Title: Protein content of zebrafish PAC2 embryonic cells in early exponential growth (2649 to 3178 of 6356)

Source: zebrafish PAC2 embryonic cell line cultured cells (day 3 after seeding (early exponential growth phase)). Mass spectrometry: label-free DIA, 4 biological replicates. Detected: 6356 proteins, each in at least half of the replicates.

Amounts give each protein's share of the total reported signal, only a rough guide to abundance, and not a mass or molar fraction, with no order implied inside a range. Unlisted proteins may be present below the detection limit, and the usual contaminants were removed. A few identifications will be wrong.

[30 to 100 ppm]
* A0A8M1REG3
* A0A8M1RMS5
* A0A8M2B6K1
* A0A8M2B8M9
* A0A8M2BL61
* A0A8M3AJL2
* A0A8M3ATA5
* A0A8M3BEE9
* A0A8M6Z0J2
* A0A8M6Z3E7
* A0A8M6Z6M9
* A0A8M9P595
* A0A8M9P7C2
* A0A8M9PC51
* A0A8M9PLE1
* A0A8M9PT95
* A0A8M9PU63
* A0A8M9Q0W5
* A0A8M9Q122
* A0A8M9Q4D8
* A0A8M9Q6R5
* A0A8N7UR03
* aak1a (non-specific serine/threonine protein kinase)
* aatf (Apoptosis-antagonizing transcription factor)
* abat (4-aminobutyrate aminotransferase, mitochondrial)
* abcc4 (Cystic fibrosis transmembrane conductance regulator)
* abcg2c (Broad substrate specificity ATP-binding cassette transporter ABCG2c isoform X1)
* abhd11 (sn-1-specific diacylglycerol lipase ABHD11)
* abracl (Costars family protein ABRACL)
* abt1 (Activator of basal transcription 1)
* acin1a (Uncharacterized protein acin1a isoform X1)
* adamts15a (A disintegrin and metalloproteinase with thrombospondin motifs 15a)
* adar (Adenosine deaminase RNA-specific)
* add3a (Adducin 3 (gamma) a)
* adprs (ADP-ribosylhydrolase ARH3)
* agpat3 (1-acyl-sn-glycerol-3-phosphate acyltransferase gamma)
* ahr2 (Aryl hydrocarbon receptor)
* AK6 (Adenylate kinase isoenzyme 6)
* akap13 (A-kinase anchor protein 13 isoform X1)
* alg2 (Alpha-1,3/1,6-mannosyltransferase ALG2)
* amdhd2 (N-acetylglucosamine-6-phosphate deacetylase)
* ankrd28b (Ankyrin repeat domain 28b)
* anln (Anillin)
* ano5a (Anoctamin)
* ap1s2 (AP complex subunit sigma)
* aplp2 (Amyloid beta (A4) precursor-like protein 2)
* arf2b (ADP-ribosylation factor)
* arhgef1 (Rho guanine nucleotide exchange factor 1 isoform X9)
* arhgef15b (Rho guanine nucleotide exchange factor 5 isoform X1)
* arl2 (ADP-ribosylation factor-like protein 2)
* arl8a (ADP-ribosylation factor-like 8A)
* arl9 (ADP-ribosylation factor-like protein 9)
* armc6 (Armadillo repeat-containing protein 6)
* arpc5la (Actin-related protein 2/3 complex subunit 5)
* arsb (Arylsulfatase B)
* asf1bb (Histone chaperone asf1b-B)
* asl (Argininosuccinate lyase)
* atox1 (Copper transport protein ATOX1)
* atp13a1 (Endoplasmic reticulum transmembrane helix translocase)
* atp5mj (6.8 kDa mitochondrial proteolipid-like)
* atp5pf (ATP synthase-coupling factor 6, mitochondrial)
* atp6v0a2b (V-type proton ATPase subunit a)
* atp6v1c1a (V-type proton ATPase subunit C 1-A)
* atpaf2 (ATP synthase mitochondrial F1 complex assembly factor 2)
* b3gnt7 (Hexosyltransferase)
* bcr (BCR activator of RhoGEF and GTPase)
* btf3l4 (Transcription factor BTF3)
* c1galt1c1 (C1GALT1-specific chaperone 1)
* carm1 (Histone-arginine methyltransferase CARM1)
* casp21 (Caspase 21)
* casp9 (Caspase-9)
* cbr1 (carbonyl reductase (NADPH))
* cbx3a (Chromobox homolog 3a (HP1 gamma homolog, Drosophila))
* ccdc47 (PAT complex subunit CCDC47)
* cd151 (Tetraspanin)
* cdc42ep3 (CDC42 effector protein (Rho GTPase-binding) 3)
* cdk5 (Cell division protein kinase 5)
* cdk5rap3 (CDK5 regulatory subunit-associated protein 3)
* cebpz (CCAAT/enhancer-binding protein zeta)
* cers2b (Ceramide synthase 2)
* cfap20 (Cilia- and flagella-associated protein 20)
* chchd6b (Coiled-coil-helix-coiled-coil-helix domain containing 6b)
* chek2 (Serine/threonine-protein kinase Chk2 isoform X1)
* chid1 (Chitinase domain-containing protein 1)
* chkb (Ethanolamine kinase)
* chm (Rab proteins geranylgeranyltransferase component A)
* chmp7 (Charged multivesicular body protein 7)
* chp1 (Calcineurin B homologous protein 1)
* chtopa (Chromatin target of PRMT1a isoform X1)
* chuk (Inhibitor of nuclear factor kappa-B kinase subunit alpha)
* cisd1 (CDGSH iron sulfur domain 1)
* ckap4 (Cytoskeleton-associated protein 4)
* ckap5 (Cytoskeleton-associated protein 5)
* clgn (Calmegin isoform X1)
* cln8 (CLN8 transmembrane ER and ERGIC protein)
* clpp (ATP-dependent Clp protease proteolytic subunit)
* cnbpa (CCHC-type zinc finger, nucleic acid binding protein a isoform X1)
* cnnm2a (Metal transporter)
* cnot6a (poly(A)-specific ribonuclease)
* commd2 (COMM domain-containing 2)
* commd5 (COMM domain-containing protein 5)
* cops8 (COP9 signalosome complex subunit 8)
* coq6 (Ubiquinone biosynthesis monooxygenase COQ6, mitochondrial)
* coq7 (5-demethoxyubiquinone hydroxylase, mitochondrial)
* cox5ab (Cytochrome c oxidase subunit 5A, mitochondrial)
* cox6a1 (Cytochrome c oxidase subunit)
* cox7a2l (Cytochrome c oxidase subunit 7A2-like, mitochondrial)
* cpox (Oxygen-dependent coproporphyrinogen-III oxidase, mitochondrial)
* cpt1ab (carnitine O-palmitoyltransferase)
* crata (Carnitine O-acetyltransferase)
* crlf3 (Cytokine receptor-like factor 3)
* csnk2b (Casein kinase II subunit beta)
* ctcf (Transcriptional repressor CTCF)
* ctif (CBP80/20-dependent translation initiation factor)
* cul2 (Cullin-2)
* cul5a (Cullin-5)
* cwc27 (Spliceosome-associated protein CWC27 homolog)
* cybc1 (Cytochrome b-245 chaperone 1 homolog)
* dars2 (Aspartate--tRNA ligase, mitochondrial)
* dbi (Acyl-CoA-binding protein)
* dcaf7 (DDB1- and CUL4-associated factor 7)
* dcps (m7GpppX diphosphatase)
* dcun1d5 (DCN1-like protein)
* ddx42 (ATP-dependent RNA helicase DDX42)
* ddx46 (Probable ATP-dependent RNA helicase DDX46)
* degs1 (Sphingolipid delta(4)-desaturase DES1)
* derl1 (Derlin)
* dgke (Diacylglycerol kinase)
* dhdh (Trans-1,2-dihydrobenzene-1,2-diol dehydrogenase)
* dhrs7 (Dehydrogenase/reductase (SDR family) member 7)
* dhtkd1 (2-oxoadipate dehydrogenase complex component E1)
* dimt1l (rRNA adenine N(6)-methyltransferase)
* dnaaf10 (Dynein axonemal assembly factor 10)
* dnajb6a (DnaJ heat shock protein family (Hsp40) member B6a)
* dnajc2 (DnaJ homolog subfamily C member 2)
* dpagt1 (UDP-N-acetylglucosamine--dolichyl-phosphate N-acetylglucosaminephosphotransferase)
* dus2 (Dihydrouridine synthase 2)
* dusp22b (Dual specificity protein phosphatase 22-B)
* dync1i2a (Dynein, cytoplasmic 1, intermediate chain 2a)
* dync1li2 (Dynein light intermediate chain)
* dynll2b (Dynein light chain)
* edf1 (Endothelial differentiation-related factor 1 homolog)
* eed (Polycomb protein eed)
* eif1b (Eukaryotic Translation initiation factor 1B)
* eif2b2 (Translation initiation factor eIF2B subunit beta)
* elmod2 (ELMO domain-containing protein 2 precursor)
* elob (Elongin-B)
* emg1 (18S rRNA (pseudouridine(1248)-N1)-methyltransferase)
* endog (Endonuclease)
* enpp1 (Ectonucleotide pyrophosphatase/phosphodiesterase family member 1 isoform X2)
* ENSBTAP00000020817
* ENSBTAP00000026534
* epha2a (receptor protein-tyrosine kinase)
* ephb4a (Ephrin type-B receptor 4a)
* ero1b (ERO1-like protein beta isoform X1)
* esf1 (ESF1 homolog)
* exosc2 (Exosome complex component RRP4)
* exosc4 (Exosome complex component RRP41)
* exosc8 (Exosome complex component RRP43)
* f3a (Tissue factor)
* f3b (Tissue factor)
* fahd2a (Fumarylacetoacetate hydrolase domain-containing protein 2A)
* fam114a2 (Family with sequence similarity 114 member A2)
* fam98a (Family with sequence similarity 98 member A)
* fancd2 (FA complementation group D2)
* fap (Fibroblast activation protein, alpha)
* farp1 (FERM, ARHGEF and pleckstrin domain-containing protein 1)
* farp2 (FERM, ARHGEF and pleckstrin domain-containing protein 2)
* fat1a (Protocadherin Fat 1a isoform X5)
* fbxo6.3 (Uncharacterized protein LOC570101)
* fdxr (NADPH:adrenodoxin oxidoreductase, mitochondrial)
* fhl2a (Four and a half LIM domains 2a)
* fhl3b (Four and a half LIM domains 3b)
* fibpa (Fibroblast growth factor (Acidic) intracellular binding protein)
* fip1l1 (Pre-mRNA 3'-end-processing factor FIP1)
* fmr1 (KH domain containing RNA-binding protein FMR1)
* fosl1a (Fos-related antigen 1a isoform X1)
* fuca2 (Alpha-L-fucosidase)
* fus (RNA-binding protein FUS)
* g3bp2a (GTPase activating protein (SH3 domain) binding protein 2)
* gabarapl2 (Gamma-aminobutyric acid receptor-associated protein-like 2)
* galt (Galactose-1-phosphate uridylyltransferase)
* gatd1 (Glutamine amidotransferase-like class 1 domain-containing protein 1)
* gbp2 (Guanylate-binding protein 2)
* gclm (Glutamate--cysteine ligase regulatory subunit)
* get4 (Golgi to ER traffic protein 4 homolog)
* ghitm (Growth hormone-inducible transmembrane protein)
* gins4 (DNA replication complex GINS protein SLD5)
* gipc1 (GAIP c-terminus interacting protein 1)
* git1 (ARF GTPase-activating protein GIT1 isoform X1)
* gja1 (Gap junction alpha-1 protein)
* glsa (glutaminase)
* glyr1 (Cytokine-like nuclear factor N-PAC)
* gnao1a (Guanine nucleotide-binding protein G(o) subunit alpha)
* gnas (Guanine nucleotide-binding protein G(s) subunit alpha)
* golm1 (Golgi membrane protein 1)
* gpaa1 (GPI-anchor transamidase component GPAA1)
* gpt2 (alanine transaminase)
* grb2b (Growth factor receptor-bound protein 2)
* haao (3-hydroxyanthranilate 3,4-dioxygenase)
* hdac8 (Histone deacetylase 8)
* heatr3 (HEAT repeat-containing 3)
* hgs (Hepatocyte growth factor-regulated tyrosine kinase substrate)
* hint2 (Hint2 protein)
* hmox2b (heme oxygenase (biliverdin-producing))
* hoxb5a (Homeobox protein Hox-B5a)
* hsdl1 (Inactive hydroxysteroid dehydrogenase-like protein 1)
* hspg2 (Basement membrane-specific heparan sulfate proteoglycan core protein isoform X2)
* htra1a (Serine protease HTRA1A)
* iah1 (Isoamyl acetate-hydrolyzing esterase 1 homolog)
* igf2r (Cation-independent mannose-6-phosphate receptor isoform X1)
* imp4 (IMP U3 small nucleolar ribonucleoprotein 4)
* impa1 (Inositol-1-monophosphatase)
* inpp4ab (Inositol polyphosphate-4-phosphatase type I A)
* inpp5ka (Inositol polyphosphate 5-phosphatase Ka)
* iqgap3 (IQGAP3 protein)
* itga5 (Integrin alpha-5 precursor)
* itgb1a (Integrin beta)
* itgb3b (Integrin beta)
* itm2ba (Integral membrane protein 2)
* itpk1b (Inositol-tetrakisphosphate 1-kinase)
* itpkcb (Kinase)
* itsn1 (Intersectin-1)
* itsn2b (Intersectin-2b isoform X1)
* kank2 (KN motif and ankyrin repeat domain-containing protein 2)
* kdm1a (Lysine-specific histone demethylase)
* klc1b (Kinesin light chain)
* kpna2 (Importin subunit alpha)
* krr1 (KRR1 small subunit processome component)
* lamp2 (Lysosomal membrane glycoprotein 2)
* lancl1 (Glutathione S-transferase LANCL1)
* las1l (LAS1-like ribosome biogenesis factor)
* ldlra (Low density lipoprotein receptor a)
* llgl1 (Lethal(2) giant larvae protein homolog 1 isoform X1)
* LOC100001114 (Microtubule-associated protein)
* LOC101885612 (Si:ch73-42p12.2)
* LOC569920 (Ankyrin repeat and LEM domain-containing protein 2)
* loxl1 (protein-lysine 6-oxidase)
* lrrc40 (Leucine-rich repeat-containing protein 40)
* lrrc8ab (Leucine-rich repeat-containing 8 VRAC subunit Ab)
* lrwd1 (Leucine-rich repeat and WD repeat-containing protein 1)
* lsm1 (U6 snRNA-associated Sm-like protein LSm1)
* lsm12b (Protein LSM12 homolog B)
* lta4h (Leukotriene A(4) hydrolase)
* m6pr (Cation-dependent mannose-6-phosphate receptor)
* M9MMA4
* macrod1 (ADP-ribose glycohydrolase MACROD1)
* mad2l1 (Mitotic spindle assembly checkpoint protein MAD2A)
* man1a1 (alpha-1,2-Mannosidase)
* map1sa (Microtubule-associated protein 1Sa)
* map2k4a (mitogen-activated protein kinase kinase)
* map7d1b (MAP7 domain-containing protein 1b isoform X2)
* mapk8 (Mitogen-activated protein kinase 8)
* mapkap1 (Target of rapamycin complex 2 subunit MAPKAP1)
* mapkapk2a (non-specific serine/threonine protein kinase)
* mapkapk3 (non-specific serine/threonine protein kinase)
* maptb (Microtubule-associated protein)
* marcksa (Myristoylated alanine-rich C-kinase substrate)
* marveld1 (MARVEL domain-containing protein 1)
* mavs (Mitochondrial antiviral-signaling protein)
* mbd2 (Mbd2 protein)
* mboat7 (Membrane-bound acylglycerophosphatidylinositol O-acyltransferase mboat7)
* mcama (Cell surface glycoprotein MUC18 isoform X2)
* mdn1 (Midasin)
* med13a (Mediator of RNA polymerase II transcription subunit 13)
* med16 (Mediator of RNA polymerase II transcription subunit 16)
* mettl16 (RNA N(6)-adenosine-methyltransferase mettl16)
* mhc1uba (Major histocompatibility complex class I UBA precursor)
* micall2b (MICAL-like protein 1)
* micu2 (Calcium uptake protein 2, mitochondrial)
* mmab (Corrinoid adenosyltransferase MMAB)
* mob1a (MOB kinase activator 1A)
* mob1ba (MOB kinase activator 1Ba)
* mon2 (Protein MON2 homolog)
* morc2 (ATPase MORC2)
* mpi (Mannose-6-phosphate isomerase)
* mpst (Sulfurtransferase)
* mre11a (Double-strand break repair protein)
* mrpl11 (Large ribosomal subunit protein uL11)
* mrpl19 (Large ribosomal subunit protein bL19m)
* mrpl2 (Large ribosomal subunit protein uL2m)
* mrpl3 (Large ribosomal subunit protein uL3m)
* mrpl30 (Large ribosomal subunit protein uL30m)
* mrpl45 (Large ribosomal subunit protein mL45)
* mrps10 (Small ribosomal subunit protein uS10m)
* mrps18b (Small ribosomal subunit protein mS40)
* mrps24 (Small ribosomal subunit protein uS3m)
* mrps35 (Small ribosomal subunit protein mS35)
* msi2a (RNA-binding protein Musashi homolog 2)
* mta3 (Metastasis-associated protein MTA3 isoform X2)
* mtmr9 (Myotubularin-related protein 9)
* mtr (Methionine synthase)
* mtx2 (Metaxin-2)
* myo1b (Unconventional myosin-Ib)
* myofl (Myoferlin)
* naa25 (N-alpha-acetyltransferase 25, NatB auxiliary subunit)
* naa40 (N-alpha-acetyltransferase 40)
* nat8 (Probable N-acetyltransferase camello)
* ncam1a (NCAM)
* ndc1 (Nucleoporin NDC1)
* ndufa4a (Cytochrome c oxidase subunit NDUFA4)
* ndufb3 (NADH dehydrogenase [ubiquinone] 1 beta subcomplex subunit 3)
* ndufs5 (NADH dehydrogenase [ubiquinone] iron-sulfur protein 5)
* ndufv3 (NADH dehydrogenase [ubiquinone] flavoprotein 3, mitochondrial isoform X2)
* nedd4a (E3 ubiquitin-protein ligase)
* nedd4l (E3 ubiquitin-protein ligase NEDD4-like)
* nek7 (NEK6-subfamily protein kinase)
* nf1b (Neurofibromin)
* nfatc1 (Nuclear factor of activated T-cells calcineurin-dependent 1)
* nfu1 (NFU1 iron-sulfur cluster scaffold homolog, mitochondrial)
* ngly1 (Peptide-N(4)-(N-acetyl-beta-glucosaminyl)asparagine amidase)
* nipa2 (Magnesium transporter NIPA2 isoform X1)
* noc2l (Nucleolar complex protein 2 homolog isoform X1)
* noc4l (Nucleolar complex protein 4 homolog)
* nol10 (Nucleolar protein 10)
* nop53 (Ribosome biogenesis protein NOP53)
* nos1apa (Carboxyl-terminal PDZ ligand of neuronal nitric oxide synthase protein)
* nr2c2ap (Nuclear receptor 2C2-associated protein)
* nudt21 (Cleavage and polyadenylation specificity factor subunit 5)
* nudt3b (diphosphoinositol-polyphosphate diphosphatase)
* nup107 (Nuclear pore complex protein)
* nup37 (Nucleoporin Nup37)
* nxf1b (Nuclear RNA export factor 1)
* ocrl (Inositol polyphosphate 5-phosphatase OCRL)
* ogal (protein O-GlcNAcase)
* opcml (Opioid-binding protein/cell adhesion molecule isoform X1)
* orc1 (Origin recognition complex subunit 1)
* orc3 (Origin recognition complex subunit 3)
* osbpl9 (Oxysterol-binding protein)
* ostc (Oligosaccharyltransferase complex subunit ostc)
* oxct1a (Succinyl-CoA:3-ketoacid-coenzyme A transferase)
* paf1 (RNA polymerase II-associated factor 1 homolog)
* pafah1b1a (Lissencephaly-1 homolog A)
* pafah1b3 (Platelet-activating factor acetylhydrolase IB subunit alpha1)
* pard6a (Partitioning defective 6 alpha)
* pargl (poly(ADP-ribose) glycohydrolase)
* pars2 (Probable proline--tRNA ligase, mitochondrial)
* patl1 (Protein PAT1 homolog 1)
* pbxip1a (Uncharacterized protein pbxip1a isoform X1)
* pcolcea (Procollagen C-endopeptidase enhancer a)
* pcyox1l (Prenylcysteine oxidase 1-like isoform X1)
* pdp2 ([Pyruvate dehydrogenase [acetyl-transferring]]-phosphatase 2, mitochondrial)
* pdxdc1 (Pyridoxal-dependent decarboxylase domain-containing protein 1)
* pelo (Protein pelota homolog)
* pfdn5 (Prefoldin subunit 5)
* pfkpb (ATP-dependent 6-phosphofructokinase)
* pggt1b (Geranylgeranyl transferase type-1 subunit beta)
* pgm3 (Phosphoacetylglucosamine mutase)
* phf8 (Histone lysine demethylase PHF8)
* phldb1a (Pleckstrin homology-like domain family B member 1 isoform X10)
* phldb2a (Pleckstrin homology-like domain family B member 2 isoform X10)
* phpt1 (14 kDa phosphohistidine phosphatase)
* pi4kaa (Phosphatidylinositol 4-kinase alpha)
* pigk (GPI-anchor transamidase)
* pigs (Phosphatidylinositol glycan anchor biosynthesis, class S)
* pigt (Phosphatidylinositol glycan anchor biosynthesis, class T)
* pigu (Phosphatidylinositol glycan anchor biosynthesis class U protein precursor)
* pik3c2a (Phosphatidylinositol 4-phosphate 3-kinase C2 domain-containing subunit alpha)
* pip4k2c (Phosphatidylinositol 5-phosphate 4-kinase type-2 gamma)
* pitpnb (Phosphatidylinositol transfer protein beta isoform)
* pkp3a (Plakophilin-3a isoform X2)
* plekhf2 (Pleckstrin homology domain-containing family F member 2)
* plxnb2a.3 (Uncharacterized protein isoform X1)
* pmm2 (Phosphomannomutase)
* pno1 (RNA-binding protein PNO1)
* pold1 (DNA polymerase)
* pomp (Proteasome maturation protein)
* ppil2 (RING-type E3 ubiquitin-protein ligase PPIL2)
* ppp1r13ba (Protein phosphatase 1, regulatory subunit 13Ba isoform X1)
* ppp1r7 (Protein phosphatase 1 regulatory subunit 7)
* ppp1r9ba (Neurabin-2)
* ppp2r5d (Serine/threonine protein phosphatase 2A regulatory subunit)
* ppp2r5eb (Serine/threonine protein phosphatase 2A regulatory subunit)
* ppp3ccb (Serine/threonine-protein phosphatase)
* ppp4r2b (Serine/threonine-protein phosphatase 4 regulatory subunit 2-B)
* ppt2b (palmitoyl-CoA hydrolase)
* prim1 (DNA primase)
* prim2 (DNA primase large subunit)
* prkacbb (cAMP-dependent protein kinase)
* prkar2aa (cAMP-dependent protein kinase type II-alpha regulatory subunit)
* prkcdb (Protein kinase C delta type)
* prkci (Protein kinase C iota type)
* prodha (Proline dehydrogenase)
* prpf31 (U4/U6 small nuclear ribonucleoprotein Prp31)
* prr36a (Mucin-4)
* ptbp2a (Polypyrimidine tract-binding protein 2a)
* ptbp2b (Polypyrimidine tract-binding protein 2b isoform X1)
* ptges (Prostaglandin E synthase)
* ptges2 (Prostaglandin E synthase 2)
* ptk2ab (Focal adhesion kinase 1)
* ptpn11b (Tyrosine-protein phosphatase non-receptor type)
* ptpra (Receptor-type tyrosine-protein phosphatase alpha)
* ptrhd1 (peptidyl-tRNA hydrolase)
* rab18a (small monomeric GTPase)
* rab33ba (small monomeric GTPase)
* rab5aa (small monomeric GTPase)
* rabggta (Geranylgeranyl transferase type-2 subunit alpha)
* rabl6a (Rab-like protein 6 isoform X2)
* rabl6b (Rab-like protein 6 isoform X1)
* rbm25b (RNA-binding motif protein 25b)
* rbm26 (RNA-binding motif protein 26)
* rbm45 (RNA-binding motif protein 45)
* rbm6 (Uncharacterized protein rbm6 isoform X1)
* rbms2b (RNA-binding motif, single-stranded-interacting protein 2b)
* rbx1 (E3 ubiquitin-protein ligase RBX1)
* rcn1 (Reticulocalbin 1, EF-hand calcium-binding domain)
* reep3 (Receptor expression-enhancing protein 3)
* reep5 (Receptor expression-enhancing protein 5)
* rfc1 (Replication factor C subunit 1)
* ric8b (Chaperone Ric-8B)
* rif1 (Telomere-associated protein RIF1 isoform X2)
* riox1 (Ribosomal oxygenase 1)
* rnaseh2a (Ribonuclease)
* rngtt (mRNA-capping enzyme)
* ro60 (Zgc:123046)
* rock1 (Rho-associated protein kinase)
* ror1 (Inactive tyrosine-protein kinase transmembrane receptor ROR1)
* rpap1 (RNA polymerase II-associated protein 1)
* rpe (Ribulose-phosphate 3-epimerase)
* rpl37 (Ribosomal protein L37)
* rprd2a (Regulation of nuclear pre-mRNA domain-containing protein 2)
* rraga (Ras-related GTP-binding protein)
* rragcb (Ras-related GTP-binding protein)
* rrbp1b (Ribosome-binding protein 1b)
* rrp36 (rRNA biogenesis protein RRP36)
* rsl1d1 (Ribosomal L1 domain-containing protein 1)
* rtn3 (Reticulon)
* rusf1 (Zgc:162613 protein)
* sacm1lb (Phosphatidylinositol-3-phosphatase SAC1-B)
* sap18 (Histone deacetylase complex subunit SAP18)
* saraf (Store-operated calcium entry-associated regulatory factor)
* sbno1 (Protein strawberry notch homolog 1)
* scaf4a (SR-related CTD-associated factor 4a)
* scarb2b (Lysosome membrane protein 2 isoform X1)
* scrn2 (Secernin-2)
* sec16a (Protein transport protein sec16)
* sec23b (Protein transport protein SEC23)
* seh1l (Nucleoporin SEH1)
* sema3c (Semaphorin-3C)
* setdb1a (Histone-lysine N-methyltransferase SETDB1-A)
* sfxn2 (Sidoreflexin)
* sh3bp4a (SH3 domain-binding protein 4-A)
* sh3gl1b (Endophilin-A2)
* sh3glb1a (Endophilin-B1)
* si:ch211-107o10.3 (Si:ch211-107o10.3)
* si:ch211-113e8.5 (Si:ch211-113e8.5)
* si:ch211-11k18.4 (Si:ch211-11k18.4)
* si:ch211-122f10.4 (Carboxypeptidase)
* si:ch211-140m22.7 (ATP synthase peripheral stalk subunit F6, mitochondrial)
* si:ch211-183d21.1 (Si:ch211-183d21.1)
* si:ch211-216l23.2 (Si:ch211-216l23.2)
* si:ch211-66k16.27 (Apoptosis-associated speck-like protein containing a CARD isoform X1)
* si:dkey-12l12.1 (Uncharacterized protein si:dkey-12l12.1 isoform X1)
* si:dkey-19e4.5 (peptidyl-tRNA hydrolase)
* si:dkey-40c11.2 (Uncharacterized protein si:dkey-40c11.2 isoform X2)
* si:dkey-6e2.2 (Si:dkey-6e2.2)
* si:dkey-74k8.3 (Si:dkey-74k8.3)
* si:dkey-78a14.5 (arylamine N-acetyltransferase)
* slc35b1 (Solute carrier family 35 member B1)
* slc4a2a (Anion exchange protein)
* smarca2 (Probable global transcription activator SNF2L2)
* smarce1 (SWI/SNF-related matrix-associated actin-dependent regulator of chromatin subfamily E member 1)
* smndc1 (Survival of motor neuron-related-splicing factor 30)
* spartb (Spartin)
* sqstm1 (Protein ref(2)P)
* srpk1b (non-specific serine/threonine protein kinase)
* srrm2 (Serine/arginine repetitive matrix protein 2 isoform X1)
* srsf2b (Serine/arginine-rich splicing factor 2)
* ssu72 (RNA polymerase II subunit A C-terminal domain phosphatase SSU72)
* ssuh2.4 (Ssu-2 homolog, tandem duplicate 4)
* stk26 (non-specific serine/threonine protein kinase)
* strap (Serine-threonine kinase receptor-associated protein)
* sugt1 (Protein SGT1 homolog)
* sun1b (SUN domain-containing protein 1)
* surf1 (SURF1-like protein)
* sympk (Symplekin)
* tap1 (Antigen peptide transporter 1)
* tbc1d10aa (Uncharacterized protein tbc1d10aa isoform X1)
* tbc1d17 (TBC1 domain family member 15)
* tbc1d8b (TBC1 domain family member 8B)
* tcea1 (Transcription elongation factor)
* tcerg1b (Transcription elongation regulator 1)
* tcf25 (Ribosome quality control complex subunit TCF25 isoform X1)
* tead3b (TEA domain family member 3 b isoform X2)
* tgfbrap1 (Transforming growth factor-beta receptor-associated protein 1 homolog)
* thg1l (tRNA(His) guanylyltransferase)
* thoc7 (THO complex subunit 7 homolog)
* tm9sf4 (Transmembrane 9 superfamily member)
* tma7 (Translation machinery-associated protein 7)
* tmed8 (Protein TMED8 isoform X1)
* tmx3b (protein disulfide-isomerase)
* tnpo2b (Transportin-2)
* trappc12 (Trafficking protein particle complex subunit 12)
* trappc2l (Trafficking protein particle complex subunit 2-like protein)
* trappc8 (Trafficking protein particle complex subunit 8 isoform X2)
* trmt10c (tRNA methyltransferase 10 homolog C)
* trnau1apl (tRNA selenocysteine 1-associated protein 1-like)
* tsr2 (Pre-rRNA-processing protein TSR2 homolog)
* ttl (Tubulin--tyrosine ligase)
* tubg1 (Tubulin gamma chain)
* tubgcp2 (Gamma-tubulin complex component)
* tut1 (Speckle targeted PIP5K1A-regulated poly(A) polymerase)
* txn2 (Thioredoxin, mitochondrial)
* uba6 (Ubiquitin-like modifier-activating enzyme 6)
* ube2ib (SUMO-conjugating enzyme UBC9-B)
* ube2j1 (Ubiquitin-conjugating enzyme E2 J1)
* ube4b (Ubiquitin conjugation factor E4 B)
* ublcp1 (Ubiquitin-like domain-containing CTD phosphatase 1)
* ugt2b6 (UDP-glucuronosyltransferase)
* ugt5c1 (UDP-glucuronosyltransferase)
* uhrf1 (E3 ubiquitin-protein ligase UHRF1)
* umps (Uridine 5'-monophosphate synthase)
* vmp1 (Vacuole membrane protein 1)
* vps26c (Vacuolar protein sorting-associated protein 26C)
* vps51 (Vacuolar protein sorting-associated protein 51 homolog)
* vrk2 (non-specific serine/threonine protein kinase)
* vta1 (Vacuolar protein sorting-associated protein VTA1 homolog)
* wdhd1 (WD repeat and HMG-box DNA-binding protein 1)
* wdr44 (WD repeat-containing protein 44)
* wdr91 (WD repeat-containing protein 91)
* wtap (Pre-mRNA-splicing regulator WTAP)
* xpot (Exportin-T)
* xrcc1 (DNA repair protein XRCC1)
* ythdf2 (YTH domain-containing family protein 2)
* zfr2 (Zinc finger RNA-binding protein)
* zgc:101858 (Uncharacterized protein LOC449555)
* zgc:112496 (Uncharacterized protein LOC541336)
* zgc:162698 (Zgc:162698)
* zgc:85789 (Ester hydrolase C11orf54 homolog)
* znf207b (BUB3-interacting and GLEBS motif-containing protein ZNF207b)